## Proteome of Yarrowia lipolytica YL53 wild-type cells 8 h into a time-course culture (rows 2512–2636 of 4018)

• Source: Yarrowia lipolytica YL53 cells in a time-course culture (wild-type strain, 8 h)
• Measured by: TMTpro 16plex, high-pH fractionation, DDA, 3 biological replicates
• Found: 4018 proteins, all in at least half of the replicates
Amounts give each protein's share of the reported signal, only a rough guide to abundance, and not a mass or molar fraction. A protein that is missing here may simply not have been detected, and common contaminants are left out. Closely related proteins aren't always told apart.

Id	Protein name	Share (ppm)
YALI_CBS10739_F008700.1	Note:Similar to spt7 Transcriptional activator spt7 (Schizosaccharomyces pombe (strain 972 / ATCC 24843))	58
YALI_CBS10739_E009490.1	Note:Similar to TAF9 Transcription initiation factor TFIID subunit 9 (Saccharomyces cerevisiae (strain ATCC 204508 / S288c))	58
YPI1	Note:Similar to YPI1 Type 1 phosphatases regulator YPI1 (Yarrowia lipolytica (strain CLIB 122 / E 150))	58
YALI_CBS10739_A001950.1	Note:Similar to SPBP4H10.16c WHI2-like protein P4H10.16c (Schizosaccharomyces pombe (strain 972 / ATCC 24843))	58
YALI_CBS10739_B000150.1	Note:Similar to TFC4 Transcription factor tau 131 kDa subunit (Saccharomyces cerevisiae (strain ATCC 204508 / S288c))	58
YALI_CBS10739_E004670.1	Note:Protein of unknown function	58
YALI_CBS10739_D005150.1	Note:Similar to YDL183C Uncharacterized protein YDL183C (Saccharomyces cerevisiae (strain ATCC 204508 / S288c))	57
YALI_CBS10739_B001170.1	Note:Protein of unknown function	57
YALI_CBS10739_C006480.1	Note:Similar to NMD3 60S ribosomal export protein NMD3 (Saccharomyces cerevisiae (strain ATCC 204508 / S288c))	57
YALI_CBS10739_C010110.1	Note:Protein of unknown function	57
CIA1	Note:Similar to CIA1 Probable cytosolic iron-sulfur protein assembly protein 1 (Yarrowia lipolytica (strain CLIB 122 / E 150))	57
HFD3	Note:Similar to ALDH3B1 Aldehyde dehydrogenase family 3 member B1 (Bos taurus)	57
YALI_CBS10739_A001520.1	Note:Protein of unknown function	57
YALI_CBS10739_E010440.1	Note:Similar to SPAC2F3.16 Uncharacterized RING finger protein C2F3.16 (Schizosaccharomyces pombe (strain 972 / ATCC 24843))	57
YALI_CBS10739_D003050.1	Note:Similar to csx2 Protein csx2 (Schizosaccharomyces pombe (strain 972 / ATCC 24843))	57
YALI_CBS10739_C001690.1	Note:Similar to nce101 Non-classical export protein 1 (Schizosaccharomyces pombe (strain 972 / ATCC 24843))	57
YALI_CBS10739_E008600.1	Note:Similar to HIR1 Protein HIR1 (Yarrowia lipolytica (strain CLIB 122 / E 150))	57
YALI_CBS10739_A004550.1	Note:Similar to SPAC18B11.09c Putative acetyltransferase C18B11.09c (Schizosaccharomyces pombe (strain 972 / ATCC 24843))	57
YALI_CBS10739_D009530.1	Note:Similar to GOS1 Golgi SNAP receptor complex member 1 (Saccharomyces cerevisiae (strain ATCC 204508 / S288c))	57
YALI_CBS10739_B006030.1	Note:Similar to cft2 Cleavage factor two protein 2 (Schizosaccharomyces pombe (strain 972 / ATCC 24843))	57
YALI_CBS10739_D002940.1	Note:Similar to fetC Iron transport multicopper oxidase fetC (Epichloe festucae (strain E2368))	57
LSM3	Note:Similar to lsm3 Probable U6 snRNA-associated Sm-like protein LSm3 (Schizosaccharomyces pombe (strain 972 / ATCC 24843))	57
YALI_CBS10739_E006610.1	Note:Similar to Putative ATPase N2B (Haematobia irritans)	56
YALI_CBS10739_B001530.1	Note:Similar to VAMP714 Vesicle-associated membrane protein 714 (Arabidopsis thaliana)	56
YALI_CBS10739_C003240.1	Note:Protein of unknown function	56
YALI_CBS10739_E012420.1	Note:Protein of unknown function	56
YALI_CBS10739_D000620.1	Note:Protein of unknown function	56
YALI_CBS10739_C007460.1	Note:Similar to MGA2 Protein MGA2 (Saccharomyces cerevisiae (strain ATCC 204508 / S288c))	56
YALI_CBS10739_A006160.1	Note:Similar to SPBP35G2.14 Pumilio domain-containing protein P35G2.14 (Schizosaccharomyces pombe (strain 972 / ATCC 24843))	56
YALI_CBS10739_E006530.1	Note:Similar to SPAC1952.08c Pyridoxamine 5'-phosphate oxidase C1952.08c homolog (Schizosaccharomyces pombe (strain 972 / ATCC 24843))	56
YALI_CBS10739_E012970.1	Note:Protein of unknown function	56
YALI_CBS10739_D000860.1	Note:Protein of unknown function	56
YALI_CBS10739_B002490.1	Note:Similar to ERV46 ER-derived vesicles protein ERV46 (Saccharomyces cerevisiae (strain ATCC 204508 / S288c))	56
YALI_CBS10739_C010020.1	Note:Protein of unknown function	56
YALI_CBS10739_C008210.1	Note:Similar to DBF20 Serine/threonine-protein kinase DBF20 (Saccharomyces cerevisiae (strain ATCC 204508 / S288c))	56
YALI_CBS10739_B001870.1	Note:Similar to rpb10 DNA-directed RNA polymerases I, II, and III subunit RPABC5 (Schizosaccharomyces pombe (strain 972 / ATCC 24843))	56
YALI_CBS10739_F003340.1	Note:Similar to GPI8 GPI-anchor transamidase (Saccharomyces cerevisiae (strain ATCC 204508 / S288c))	56
YALI_CBS10739_F007120.1	Note:Similar to HAP3 Transcriptional activator HAP3 (Saccharomyces cerevisiae (strain ATCC 204508 / S288c))	56
YALI_CBS10739_B003230.1	Note:Similar to MRN1 RNA-binding protein MRN1 (Saccharomyces cerevisiae (strain ATCC 204508 / S288c))	56
YALI_CBS10739_E013580.1	Note:Protein of unknown function	56
YALI_CBS10739_E003040.1	Note:Similar to PEX20 Peroxisome biogenesis protein 20 (Yarrowia lipolytica (strain CLIB 122 / E 150))	56
YALI_CBS10739_D010820.1	Note:Protein of unknown function	56
YALI_CBS10739_B001380.1	Note:Similar to cul3 Cullin-3 (Schizosaccharomyces pombe (strain 972 / ATCC 24843))	56
YALI_CBS10739_C005870.1	Note:Similar to orsE Dehydrogenase orsE (Emericella nidulans (strain FGSC A4 / ATCC 38163 / CBS 112.46 / NRRL 194 / M139))	56
YALI_CBS10739_E003950.1	Note:Similar to sua5 Threonylcarbamoyl-AMP synthase (Schizosaccharomyces pombe (strain 972 / ATCC 24843))	55
YALI_CBS10739_C012050.1	Note:Similar to YALI0B23122g NAD(P)H-hydrate epimerase (Yarrowia lipolytica (strain CLIB 122 / E 150))	55
YALI_CBS10739_C001160.1	Note:Protein of unknown function	55
YALI_CBS10739_B000330.1	Note:Similar to PAC1 Nuclear distribution protein PAC1 (Yarrowia lipolytica (strain CLIB 122 / E 150))	55
YALI_CBS10739_E007750.1	Note:Similar to POL12 DNA polymerase alpha subunit B (Saccharomyces cerevisiae (strain ATCC 204508 / S288c))	55
YALI_CBS10739_A001560.1	Note:Similar to DDP1 Diphosphoinositol polyphosphate phosphohydrolase DDP1 (Saccharomyces cerevisiae (strain ATCC 204508 / S288c))	55
YALI_CBS10739_D004070.1	Note:Similar to SPAC15E1.02c UPF0591 membrane protein C15E1.02c (Schizosaccharomyces pombe (strain 972 / ATCC 24843))	55
YALI_CBS10739_B005960.1	Note:Similar to TIP41 Type 2A phosphatase activator TIP41 (Saccharomyces cerevisiae (strain ATCC 204508 / S288c))	55
YALI_CBS10739_E011900.1	Note:Protein of unknown function	55
YALI_CBS10739_F000040.1	Note:Similar to msh-2 DNA mismatch repair protein msh-2 (Neurospora crassa (strain ATCC 24698 / 74-OR23-1A / CBS 708.71 / DSM 1257 / FGSC 987))	55
YALI_CBS10739_F004700.1	Note:Similar to EXO84 Exocyst complex component EXO84 (Yarrowia lipolytica (strain CLIB 122 / E 150))	55
YALI_CBS10739_D005610.1	Note:Similar to ARB_01864 Secreted protein ARB_01864 (Arthroderma benhamiae (strain ATCC MYA-4681 / CBS 112371))	55
YALI_CBS10739_F005520.1	Note:Protein of unknown function	55
YALI_CBS10739_C010230.1	Note:Protein of unknown function	55
YALI_CBS10739_C011920.1	Note:Similar to MON2 Protein MON2 (Saccharomyces cerevisiae (strain ATCC 204508 / S288c))	55
YALI_CBS10739_E011610.1	Note:Similar to RAI1 Decapping nuclease RAI1 (Yarrowia lipolytica (strain CLIB 122 / E 150))	55
YALI_CBS10739_E010960.1	Note:Similar to IFH1 Transcriptional regulator IFH1 (Candida albicans (strain SC5314 / ATCC MYA-2876))	55
YALI_CBS10739_A005890.1	Note:Similar to PTM1 Membrane protein PTM1 (Saccharomyces cerevisiae (strain YJM789))	55
FYV7	Note:Similar to FYV7 rRNA-processing protein FYV7 (Yarrowia lipolytica (strain CLIB 122 / E 150))	55
YALI_CBS10739_F006960.1	Note:Similar to SPA2 Protein SPA2 (Saccharomyces cerevisiae (strain ATCC 204508 / S288c))	55
YALI_CBS10739_D000320.1	Note:Similar to ell1 RNA polymerase II elongation factor ell1 (Schizosaccharomyces pombe (strain 972 / ATCC 24843))	54
YALI_CBS10739_B001790.1	Note:Protein of unknown function	54
YALI_CBS10739_B005400.1	Note:Similar to B14D6.460 Replication factor C subunit 5 (Neurospora crassa (strain ATCC 24698 / 74-OR23-1A / CBS 708.71 / DSM 1257 / FGSC 987))	54
SWC5	Note:Similar to SWC5 SWR1-complex protein 5 (Yarrowia lipolytica (strain CLIB 122 / E 150))	54
lip2	Note:Similar to LIH1 Putative lipase LIH1 (Saccharomyces cerevisiae (strain ATCC 204508 / S288c))	54
YALI_CBS10739_E011920.1	Note:Similar to MSY1 Tyrosine--tRNA ligase, mitochondrial (Saccharomyces cerevisiae (strain ATCC 204508 / S288c))	54
YALI_CBS10739_C006670.1	Note:Protein of unknown function	54
YALI_CBS10739_E007670.1	Note:Protein of unknown function	54
YALI_CBS10739_E003290.1	Note:Similar to BEM3 GTPase-activating protein BEM3 (Eremothecium gossypii (strain ATCC 10895 / CBS 109.51 / FGSC 9923 / NRRL Y-1056))	54
YALI_CBS10739_C001650.1	Note:Similar to gad8 Serine/threonine-protein kinase gad8 (Schizosaccharomyces pombe (strain 972 / ATCC 24843))	54
YALI_CBS10739_C008850.1	Note:Protein of unknown function	54
YALI_CBS10739_A005880.1	Note:Protein of unknown function	54
YALI_CBS10739_D001310.1	Note:Protein of unknown function	53
YALI_CBS10739_F001640.1	Note:Similar to YSH1 Endoribonuclease YSH1 (Yarrowia lipolytica (strain CLIB 122 / E 150))	53
YALI_CBS10739_C002210.1	Note:Protein of unknown function	53
YALI_CBS10739_F000940.1	Note:Similar to ERV29 ER-derived vesicles protein ERV29 (Saccharomyces cerevisiae (strain ATCC 204508 / S288c))	53
YALI_CBS10739_F005130.2	Note:Similar to YCF1 Metal resistance protein YCF1 (Saccharomyces cerevisiae (strain ATCC 204508 / S288c))	53
YALI_CBS10739_E000820.1	Note:Similar to UTP15 U3 small nucleolar RNA-associated protein 15 (Saccharomyces cerevisiae (strain ATCC 204508 / S288c))	53
YALI_CBS10739_C001820.1	Note:Similar to RQC1 Ribosome quality control complex subunit 1 (Saccharomyces cerevisiae (strain ATCC 204508 / S288c))	53
YALI_CBS10739_C000840.1	Note:Protein of unknown function	53
YALI_CBS10739_E016320.1	Note:Similar to PAPA Poly(A) polymerase PAPa (Candida albicans (strain SC5314 / ATCC MYA-2876))	53
YALI_CBS10739_B005370.1	Note:Similar to CPY1 Carboxypeptidase Y (Candida albicans)	53
YALI_CBS10739_A003220.1	Note:Similar to NPR1 Nitrogen permease reactivator protein (Saccharomyces cerevisiae (strain ATCC 204508 / S288c))	53
YALI_CBS10739_C007700.1	Note:Protein of unknown function	53
YALI_CBS10739_E011190.1	Note:Similar to SPAC19A8.14 Probable peptidyl-tRNA hydrolase 2 (Schizosaccharomyces pombe (strain 972 / ATCC 24843))	53
YALI_CBS10739_E009080.1	Note:Similar to csmB Chitin synthase csmB (Aspergillus niger (strain ATCC MYA-4892 / CBS 513.88 / FGSC A1513))	53
YALI_CBS10739_E016230.1	Note:Similar to AXR1 NEDD8-activating enzyme E1 regulatory subunit AXR1 (Arabidopsis thaliana)	53
YALI_CBS10739_E008070.1	Note:Protein of unknown function	53
YALI_CBS10739_E001390.1	Note:Similar to ANT1 Peroxisomal adenine nucleotide transporter 1 (Eremothecium gossypii (strain ATCC 10895 / CBS 109.51 / FGSC 9923 / NRRL Y-1056))	53
YALI_CBS10739_F006020.1	Note:Protein of unknown function	53
YALI_CBS10739_F006640.1	Note:Similar to SGT1 Protein SGT1 (Saccharomyces cerevisiae (strain ATCC 204508 / S288c))	53
YALI_CBS10739_B004770.1	Note:Similar to fabG 3-oxoacyl-[acyl-carrier-protein] reductase FabG (Chlamydia trachomatis serovar D (strain ATCC VR-885 / DSM 19411 / UW-3/Cx))	53
YALI_CBS10739_C003730.1	Note:Similar to STB3 Protein STB3 (Eremothecium gossypii (strain ATCC 10895 / CBS 109.51 / FGSC 9923 / NRRL Y-1056))	53
YALI_CBS10739_F008460.1	Note:Similar to KLLA0B14839g Probable acid phosphatase (Kluyveromyces lactis (strain ATCC 8585 / CBS 2359 / DSM 70799 / NBRC 1267 / NRRL Y-1140 / WM37))	53
YALI_CBS10739_E014300.1	Note:Similar to RSR1 Ras-related protein RSR1 (Candida albicans)	53
YALI_CBS10739_C005840.1	Note:Similar to MDN1 Midasin (Saccharomyces cerevisiae (strain ATCC 204508 / S288c))	53
YALI_CBS10739_D011070.1	Note:Similar to hdmA Histone demethylase-like protein A (Aspergillus fumigatus (strain ATCC MYA-4609 / CBS 101355 / FGSC A1100 / Af293))	53
YALI_CBS10739_F000480.1	Note:Similar to NEO1 Phospholipid-transporting ATPase NEO1 (Saccharomyces cerevisiae (strain ATCC 204508 / S288c))	53
YALI_CBS10739_D005300.1	Note:Protein of unknown function	53
YALI_CBS10739_E009770.1	Note:Similar to nuo9.5 NADH-ubiquinone oxidoreductase 9.5 kDa subunit (Neurospora crassa (strain ATCC 24698 / 74-OR23-1A / CBS 708.71 / DSM 1257 / FGSC 987))	53
YALI_CBS10739_E014870.1	Note:Protein of unknown function	53
YALI_CBS10739_A005370.1	Note:Similar to Nitrophorin Cim l NP (Cimex lectularius)	53
YALI_CBS10739_F005640.1	Note:Protein of unknown function	52
YALI_CBS10739_C004360.1	Note:Protein of unknown function	52
YALI_CBS10739_E010120.1	Note:Similar to YPL150W Putative serine/threonine-protein kinase YPL150W (Saccharomyces cerevisiae (strain ATCC 204508 / S288c))	52
YALI_CBS10739_D005450.1	Note:Similar to fmp32 Protein fmp32, mitochondrial (Schizosaccharomyces pombe (strain 972 / ATCC 24843))	52
YALI_CBS10739_D001730.1	Note:Similar to lhgO L-2-hydroxyglutarate dehydrogenase (Achromobacter aegrifaciens)	52
YALI_CBS10739_E002920.1	Note:Similar to POX2 Acyl-coenzyme A oxidase 2 (Yarrowia lipolytica (strain CLIB 122 / E 150))	52
YALI_CBS10739_D004920.1	Note:Similar to BUD4 Bud site selection protein BUD4 (Candida albicans (strain SC5314 / ATCC MYA-2876))	52
YALI_CBS10739_B002910.1	Note:Similar to ARF6 ADP-ribosylation factor 6 (Gallus gallus)	52
YALI_CBS10739_E008400.1	Note:Protein of unknown function	52
SPB4	Note:Similar to SPB4 ATP-dependent rRNA helicase SPB4 (Yarrowia lipolytica (strain CLIB 122 / E 150))	52
YALI_CBS10739_C002060.1	Note:Similar to SPAC30D11.14c Uncharacterized protein C30D11.14c (Schizosaccharomyces pombe (strain 972 / ATCC 24843))	52
ATG18	Note:Similar to ATG18 Autophagy-related protein 18 (Yarrowia lipolytica (strain CLIB 122 / E 150))	52
YALI_CBS10739_B001310.1	Note:Similar to HAP5 Transcriptional activator HAP5 (Saccharomyces cerevisiae (strain ATCC 204508 / S288c))	52
YALI_CBS10739_E000830.1	Note:Similar to ATP25 ATPase synthesis protein 25, mitochondrial (Yarrowia lipolytica (strain CLIB 122 / E 150))	52
YALI_CBS10739_E006850.1	Note:Similar to ccdc25 Coiled-coil domain-containing protein 25 (Danio rerio)	52
YALI_CBS10739_D003120.1	Note:Protein of unknown function	51
YALI_CBS10739_E012580.1	Note:Similar to TRM1 tRNA (guanine(26)-N(2))-dimethyltransferase, mitochondrial (Saccharomyces cerevisiae (strain ATCC 204508 / S288c))	51
YALI_CBS10739_E003660.1	Note:Similar to RAS1 Ras-like protein 1 (Mucor circinelloides f. lusitanicus)	51
YALI_CBS10739_D002140.1	Note:Similar to uxs1 UDP-glucuronic acid decarboxylase 1 (Danio rerio)	51